## Gossypium hirsutum LOC107925999 Alpha-dioxygenase 1

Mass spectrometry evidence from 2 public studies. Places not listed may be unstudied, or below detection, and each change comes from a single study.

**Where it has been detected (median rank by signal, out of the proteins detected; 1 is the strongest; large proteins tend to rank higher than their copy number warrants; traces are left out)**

• mature pollen: rank 120 of 4400 (1 study)
• pollen: rank 360 of 810 (1 study)
• pollen, binucleate microspore stage: rank 2200 of 4500 (1 study)
• pollen, uninucleate microspore stage: rank 2200 of 4400 (1 study)
• pollen, tetrad stage: rank 2500 of 4400 (1 study)